== Trypanosoma cruzi Poly(A) export protein (TCDM_09440) ==

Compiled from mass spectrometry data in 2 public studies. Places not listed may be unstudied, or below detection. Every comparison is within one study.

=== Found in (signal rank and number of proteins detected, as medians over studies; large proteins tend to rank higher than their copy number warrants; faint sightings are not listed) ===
cultured cells (Trypanosoma cruzi with Rattus norvegicus) — #1400 of 3100 (1 study)
cultured cells — #1800 of 3400 (2 studies, 1500 to 2100)

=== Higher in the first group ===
Trypanosoma cruzi Sylvio X10 metacyclic trypomastigotes purified from culture vs Trypanosoma cruzi Sylvio X10 epimastigotes from axenic culture; metacyclic trypomastigotes vs epimastigotes: 2.5× (n=4)
Trypanosoma cruzi Sylvio X10 amastigotes purified from infected H9-C2 cardiomyocyte cultures vs Trypanosoma cruzi Sylvio X10 epimastigotes from axenic culture; amastigotes vs epimastigotes: 1.9× (n=4)